# Mus musculus Ddx52 – Probable ATP-dependent RNA helicase DDX52

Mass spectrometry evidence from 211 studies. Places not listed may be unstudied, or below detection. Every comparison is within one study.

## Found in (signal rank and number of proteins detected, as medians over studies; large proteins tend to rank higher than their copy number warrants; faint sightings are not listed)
Neuro-2a cells: #1300 of 6900 (3 studies, 1300 to 2000)
lymph node T cells: #1300 of 7000 (1 study)
pluripotent stem cells: #1600 of 7000 (1 study)
IMG microglial cells: #1700 of 7700 (2 studies, 790 to 2600)
Pfa1 cells: #1300 of 4100 (1 study)
mammary tumor cells: #1000 of 2700 (1 study)
immortalized macrophages: #1400 of 4900 (1 study)
B16-F10 cells: #1800 of 7400 (1 study)
retinal progenitor cells: #1500 of 4700 (1 study)
lung adenocarcinoma cells: #1600 of 5500 (1 study)
N9 microglia: #1700 of 6300 (1 study)
E0771 cells: #1700 of 6000 (1 study)
spermatogonia: #1700 of 5900 (2 studies)
LLC cells: #1700 of 5500 (1 study)
LM3 cells: #1700 of 5800 (1 study)
gastruloids: #1600 of 5000 (1 study)
activated B cells: #2100 of 7800 (2 studies, 1700 to 2400)
BMA3.1A7 cells: #1700 of 5500 (1 study)
MH22a cells: #1900 of 6300 (1 study)
CD4+ T cells: #2000 of 7100 (6 studies, 1300 to 3500)
CD8+ T cells: #1900 of 6600 (13 studies, middle half 1600 to 2400)
NSC-34 cells: #2000 of 6300 (1 study)
J774A.1 cells: #1900 of 5900 (1 study)
B cells: #2000 of 6000 (3 studies, 1400 to 2300)
Th2 cells: #2200 of 7200 (2 studies, 1900 to 2500)
embryonic fibroblasts: #2100 of 6400 (15 studies, middle half 1800 to 3100)
spermatocytes: #2200 of 7000 (1 study)
fetal liver HSPCs: #1600 of 3800 (1 study)
RAW264.7 cells (Mus musculus with Streptococcus suis): #1400 of 2800 (1 study)
T-cell blasts: #1700 of 4100 (1 study)
cytotoxic T cells: #2200 of 6600 (5 studies, 1900 to 2600)
blastocyst: #1800 of 4400 (3 studies, 1200 to 2100)
Ba/F3 cells: #2000 of 5300 (2 studies, 1900 to 2100)
embryonic stem cells: #2000 of 5000 (21 studies, middle half 1600 to 2200)
spleen B cells: #2200 of 5900 (2 studies, 2100 to 2200)
naive CD8+ T cells: #1900 of 4700 (2 studies, 1700 to 2200)
blood progenitor cells: #2600 of 8300 (1 study)
CGR8 cells: #2200 of 6000 (1 study)
naive CD4+ T cells: #1800 of 3800 (2 studies, 1500 to 2100)
BV-2 cells: #2200 of 6100 (4 studies, 1700 to 3000)
fibroblasts: #2300 of 6400 (2 studies, 1400 to 3200)
MEF cells: #2100 of 5100 (1 study)
embryo: #2200 of 5700 (1 study)
mIMCD-3 cells: #2100 of 5100 (2 studies, 1900 to 2300)
marginal zone B cells: #2100 of 4900 (1 study)
splenic marginal zone B cells: #2100 of 4900 (1 study)
T cells: #2400 of 6100 (3 studies, 1800 to 2500)
primary myoblasts: #2200 of 5000 (2 studies, 1800 to 2600)
pancreatic cancer organoids: #2200 of 5100 (1 study)
colon epithelial cells: #2500 of 6200 (2 studies, 1900 to 3200)
posterior presomitic mesoderm: #2800 of 7400 (1 study)
Y1 cells: #1900 of 3400 (1 study)
anterior presomitic mesoderm: #2800 of 7500 (1 study)
testis: #3100 of 8900 (2 studies, 1800 to 4400)
immortalized bone marrow-derived macrophages: #2200 of 4300 (4 studies, 980 to 3000)
ML-1 cells: #2800 of 7000 (1 study)
neural stem cells: #2600 of 6000 (2 studies, 1700 to 3500)
Pfa1 embryonic fibroblasts: #1800 of 2800 (1 study)
preCFU-E bone marrow progenitors: #2300 of 4400 (1 study)
somites: #3000 of 7500 (1 study)
hepatoma cells: #3300 of 8600 (1 study)
activated CD4+ T cells: #2400 of 4600 (2 studies, 2300 to 2500)
Th17 cells: #2400 of 4600 (2 studies, 1700 to 3100)
muscle stem cells: #3000 of 6900 (1 study)
NIH-3T3 cells: #2600 of 5300 (6 studies, 820 to 3200)
B16 cells: #2800 of 5600 (1 study)
tenocytes: #3000 of 6200 (1 study)
preMegE bone marrow progenitors: #2500 of 4200 (1 study)
head: #2900 of 5800 (1 study)
Hepa 1-6 cells: #3000 of 6100 (2 studies, 2900 to 3100)
RAW264.7 cells: #2800 of 5300 (3 studies, 2100 to 3300)
hematopoietic progenitor cells: #3100 of 6600 (1 study)
small cell lung cancer cells: #3000 of 5700 (1 study)
spinal cord neural stem cells: #2900 of 5400 (1 study)
KP-1 cells: #2400 of 3600 (1 study)
thymus: #3500 of 7900 (2 studies, 2600 to 4500)
Hoxb8 progenitor cells: #2800 of 4800 (1 study)
lineage-negative bone marrow cells: #2600 of 4000 (1 study)
AML cells: #3100 of 5600 (1 study)
bone marrow inflammatory monocytes: #3400 of 6700 (1 study)
kidney medullary cells: #2700 of 4200 (1 study)
bone marrow pro/pre-B cells: #2700 of 4200 (1 study)
MutuDC cells: #3400 of 6400 (1 study)
spinal cord stem cell cultures: #3000 of 4900 (1 study)
CLU177 cells: #2800 of 4100 (1 study)
pancreatic cancer cells: #3800 of 7100 (1 study)
femur: #3600 of 6200 (1 study)
embryo head: #3900 of 7400 (1 study)
microglia: #3800 of 7000 (3 studies, 1300 to 4100)
bone marrow-derived macrophages: #4000 of 7800 (3 studies, 3300 to 4400)
colon epithelium (Mus musculus with Citrobacter rodentium): #3600 of 6300 (1 study)
pancreas: #4100 of 7900 (1 study)
intestinal organoids: #3400 of 5300 (2 studies, 2700 to 4100)
cortical neurons: #4300 of 8600 (1 study)
lung fibroblasts: #4000 of 7100 (1 study)
hepatocytes: #4000 of 7100 (2 studies)
round spermatids: #4000 of 7000 (1 study)
γδT17 cells: #3800 of 6100 (1 study)
splenic red pulp macrophages: #4000 of 6400 (1 study)
cancer-associated fibroblasts: #3700 of 5500 (1 study)
liver: #4100 of 6500 (4 studies, 1200 to 6600)
spinal cord macrophages: #4700 of 8400 (1 study)
C2C12 cells: #4400 of 7200 (1 study)
spleen: #4900 of 8200 (6 studies, 2200 to 5800)
forearm bone: #4400 of 6400 (1 study)
cortical astrocytes: #4400 of 6500 (1 study)
hippocampal neurons: #5300 of 8000 (1 study)
glomeruli: #5800 of 9700 (1 study)
kidney: #5600 of 8700 (2 studies, 4600 to 6600)
primary neurons: #6000 of 9200 (1 study)
brain: #7200 of 11000 (1 study)

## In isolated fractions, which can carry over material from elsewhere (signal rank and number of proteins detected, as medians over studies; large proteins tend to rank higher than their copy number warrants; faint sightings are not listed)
pluripotent stem cells, chromatin: #310 of 5600 (1 study)
embryonic stem cells, chromatin: #490 of 3500 (5 studies, 240 to 650)
embryonic stem cells, nucleus: #560 of 4200 (3 studies, 360 to 1100)
embryonic stem cells, nuclear extract: #580 of 3800 (1 study)
leptotene/zygotene spermatocytes, chromatin: #490 of 1700 (1 study)
embryonic stem cells, mitotic chromosomes: #740 of 3100 (1 study)
early differentiated embryonic stem cells, chromatin: #900 of 4200 (1 study)
C2C12 cells, nucleus: #1400 of 5800 (1 study)
stem cells, chromatin: #1300 of 4600 (1 study)

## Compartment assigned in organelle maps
nucleus, non-chromatin: E14TG2a cells
nucleus: liver

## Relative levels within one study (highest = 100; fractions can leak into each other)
blastocyst 100, morula 68, 8-cell embryo 54, late 2-cell embryo 27, down to 4-cell embryo 24
BV-2 cells 100, microglia 46, cultured microglia 14
fractions of neural stem cells: nucleus 100, whole 51, cytosol 40

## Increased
8-cell embryo vs 4-cell embryo — mouse oocytes and preimplantation embryos — 2.1× (n=3)
LPS + IL-4 stimulation vs naive — primary B cells from mouse lymph nodes, activated in culture — 1.8× (n=3)
activated vs naive — primary B cells from mouse lymph nodes — 1.7× (n=3)
LPS and IL-4 (24 h) vs naive — CD19+ B cells sorted from lymph nodes of adult C57BL/6 mice — 1.6× (n=3)
anti-IgM + anti-CD40 (40 h) vs naive — B cells purified from lymph nodes of adult C57BL/6 mice — 1.5× (n=3)
blastocyst vs full-grown oocyte — blastocysts from C57BL/6J female x PWK/PhJ male mice, cultured in vitro from 8-cell embryos vs full-grown oocytes of C57BL/6J female mice — quantified only in Blastocyst (n=2)
leukemia with homozygous mutant IL7R vs control pro/pre-B cells — sorted CD45-intermediate B220-intermediate IgM-negative pro- and pre-B cell precursors from bone marrow of mice — 1.5× (n=3)
CD3/CD28 activation for 48 h vs non-stimulated, empty vector — primary CD4+ T cells from mice transduced with an empty vector — 1.6× (n=4)
wild-type C. rodentium-attached cells (6 dpi) vs uninfected — EpCAM+ colonic epithelial cells sorted from distal colon of C57BL/6 mice — 1.7× (n=3)
CRM12 C. rodentium-attached cells (6 dpi) vs uninfected — EpCAM+ colonic epithelial cells sorted from distal colon of C57BL/6 mice — 1.8× (n=3)
Usp30 knockout vs wild type, IL-2 maintained — in vitro activated cytotoxic T lymphocytes from mouse, maintained in IL-2 — 1.7× (n=4)
CYLD-deficient vs wild-type, day 3 of reprogramming — mouse embryonic fibroblasts and early iPSC colonies during reprogramming with Yamanaka factors — 1.6× (n=3)
CYLD-deficient vs wild-type, day 4 of reprogramming — mouse embryonic fibroblasts and early iPSC colonies during reprogramming with Yamanaka factors — 2× (n=3)
day 3 vs day 0 of reprogramming, wild-type — mouse embryonic fibroblasts and early iPSC colonies during reprogramming with Yamanaka factors — 2.3× (n=3)
day 3 vs day 0 of reprogramming, CYLD-deficient — mouse embryonic fibroblasts and early iPSC colonies during reprogramming with Yamanaka factors — 1.9× (n=3)
Pam3CSK4 priming then transfected Kdo2-lipid A vs untreated — immortalized bone-marrow-derived macrophages from mice — 2.3× (n=3)
wild-type Citrobacter rodentium infection vs uninfected — intestinal epithelial cells isolated from the colon of mice — 2.2× (n=2)
late 2-cell embryo vs late 1-cell embryo — mouse oocytes and preimplantation embryos — quantified only in late 2-cell (n=3)
low arginine vs normal arginine medium, both with DMSO — mouse MBEC4 brain microvascular endothelial cells — 1.7× (n=3)
low arginine vs normal arginine medium, both with GCN2iB — mouse MBEC4 brain microvascular endothelial cells — 1.5× (n=3)
osmotic stress (sucrose 450 mosm/L, 24 h) vs control medium, both mock transfected — mouse embryonic fibroblast (MEF) cells — 2.6× (n=5)
osmotic stress (sucrose 450 mosm/L, 24 h) vs control medium, both Bpgm knockdown — mouse embryonic fibroblast (MEF) cells — 2.5× (n=5)
siRNA knockdown vs negative control siRNA — cultured NG2-positive pericytes from mouse skin — 1.7× (n=3)

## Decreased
24 h starvation vs untreated — cultured Kras-driven mouse cancer cells (PMXS vector control line) — 1.3× (n=3)
C. rodentium-attached vs non-attached cells, wild-type infection at 6 dpi — EpCAM+ colonic epithelial cells sorted from distal colon of C57BL/6 mice — 2× (n=3)
C. rodentium-attached vs non-attached cells, CRM12 infection at 6 dpi — EpCAM+ colonic epithelial cells sorted from distal colon of C57BL/6 mice — 1.6× (n=3)
oxaliplatin (25 uM, 48 h) vs vehicle — cultured dorsal root ganglion explants of adult wild-type mice — 2.9× (n=4)
Clpp knockout vs control, both with non-targeting siRNA — immortalized mouse embryonic fibroblasts — quantified only in control (n=3)
Clpp knockout plus Lonp1 knockdown vs control — immortalized mouse embryonic fibroblasts — quantified only in control (n=3)
2i + LIF medium vs serum + LIF medium — chromatin purified by SPACE from 46C mouse embryonic stem cells — 1.7× (n=2)
differentiated enterocyte-like state (Wnt inhibition with IWP-2) vs crypt-like state (Wnt stimulation with CHIR99021) — mini-gut organoids grown from mouse Lgr5+ intestinal stem cells in Matrigel — 4.3× (n=3)
differentiated (Wnt inhibition, IWP-2) vs crypt-like (Wnt stimulation, CHIR99021) — mini-gut organoids grown in Matrigel from mouse Lgr5+ intestinal stem cells — 5.2× (n=3)
450 mOsm/l medium vs 350 mOsm/l control, both at 37 °C — quiescent primary lung fibroblasts from mice, grown to confluence in culture — 1.4× (n=2)
poly(I:C) (10 µg/ml, 24 h) vs untrained — macrophages differentiated in culture from mouse Hoxb8 progenitors with M-CSF — 2.4× (n=4)
valinomycin vs vehicle — mouse NIH-3T3 fibroblasts — 5.2× (n=3)
ERK inhibitor (24 h) vs DMSO — primary myoblasts isolated from mouse gastrocnemius muscle and expanded in culture — 2.4× (n=3)

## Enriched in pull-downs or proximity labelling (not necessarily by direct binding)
FUS pull-down vs control pull-down — affinity pull-downs from cultured mouse cells — 3.2× (n=4)
EU-labelled vs no-EU control, 0 h of NANOG degradation — EU-RNA click-chemistry pull-downs from mouse embryonic stem cells — quantified only in EU 0 h (n=3)
EU-labelled vs no-EU control, 2 h of NANOG degradation — EU-RNA click-chemistry pull-downs from mouse embryonic stem cells — 4.1× (n=3)
EU-labelled vs no-EU control, 6 h of NANOG degradation — EU-RNA click-chemistry pull-downs from mouse embryonic stem cells — 5.6× (n=3)
KLF5 antibody pull-down vs IgG control — anti-KLF5 and control IgG immunoprecipitations from mouse E14 embryonic stem cells — quantified only in ESC KLF5 (n=3)

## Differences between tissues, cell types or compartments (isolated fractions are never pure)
nucleus vs whole cell input — mouse neural stem cells — 2× higher (n=4)
nucleus vs cytosol — mouse neural stem cells — 2.4× higher (n=4)
pDC vs cDC1 — Mus musculus — 2.3× lower (n=4)
pDC vs cDC2 — Mus musculus — 1.7× lower (n=4)
TIS vs parental cell lysate — Mus musculus T-cell blasts — quantified only in CD8 T cells (n=3)
exosomes vs parental cell lysate — Mus musculus T-cell blasts — 3.8× lower (n=3)